## F-box only protein 7 (FBXO7), Bos taurus

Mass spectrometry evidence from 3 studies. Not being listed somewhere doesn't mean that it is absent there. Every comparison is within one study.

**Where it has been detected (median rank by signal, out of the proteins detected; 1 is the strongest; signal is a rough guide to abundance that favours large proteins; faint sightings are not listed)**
- submandibular gland | rank 1200 of 3100 (1 study)
- granulosa cells | rank 2400 of 4100 (1 study)

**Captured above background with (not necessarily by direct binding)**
- immunoprecipitates from bovine testis | anti-alpha4s pull-down vs OX8 control antibody pull-down | 33× (n=4)